Title: LOC107056441, Coronin in Gallus gallus

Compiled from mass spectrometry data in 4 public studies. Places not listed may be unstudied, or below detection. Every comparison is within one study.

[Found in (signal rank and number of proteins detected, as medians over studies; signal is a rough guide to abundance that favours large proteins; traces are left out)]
• midbrain | no. 450 of 5800 (1 study)
• chondrogenic micromass culture | no. 600 of 5900 (1 study)
• bursa of Fabricius (Gallus gallus with Reticuloendotheliosis virus) | no. 1300 of 5600 (1 study)

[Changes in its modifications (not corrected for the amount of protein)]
• S493 phosphorylation (A0A1D5PY15): cold storage at 16 °C for 1 day vs fresh [chicken embryos (blastoderm)]: 1.4× lower (n=3)